# DEAD-box ATP-dependent RNA helicase 14 (RH14) in Arabidopsis thaliana [Q8H136]

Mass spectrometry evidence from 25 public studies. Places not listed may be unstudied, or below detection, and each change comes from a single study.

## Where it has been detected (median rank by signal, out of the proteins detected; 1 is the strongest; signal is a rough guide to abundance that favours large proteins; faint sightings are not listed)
- mature pollen — rank 1400 of 3700 (1 study)
- root — rank 2100 of 6600 (5 studies, 660 to 3700)
- cultured cells — rank 1600 of 3500 (3 studies, 810 to 3800)
- cell suspension culture — rank 2200 of 4800 (1 study)
- seedling — rank 2300 of 5000 (8 studies, middle half 1900 to 2700)
- leaf — rank 2000 of 3200 (3 studies, 1900 to 2100)
- whole plant — rank 2800 of 6300 (3 studies, 1400 to 4300)
- shoot — rank 2800 of 5200 (4 studies, 960 to 3700)

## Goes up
- phosphate vs phosphate-starved [Arabidopsis thaliana suspension cell cultures]: 2.2× (n=4)
- phosphite vs phosphate-starved [Arabidopsis thaliana suspension cell cultures]: 1.6× (n=4)
- pNHP1 line vs wild type [leaves of 28-day-old Arabidopsis thaliana plants]: 2.6× (n=3)
- pNHP2 line vs wild type [leaves of 28-day-old Arabidopsis thaliana plants]: 1.6× (n=3)

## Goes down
- cycloheximide (24 h) vs no cycloheximide (24 h), wild type [15-day-old Arabidopsis thaliana Col-0 seedlings grown on MS agar with 1% sucrose]: quantified only in WT 24 h (n=5)
- nitrogen starvation vs control with nitrogen, in atg7 knockout [Arabidopsis thaliana plants]: 1.6× (n=4)
- nitrogen starvation vs control with nitrogen, in atg8 nine-gene mutant [Arabidopsis thaliana plants]: 2× (n=4)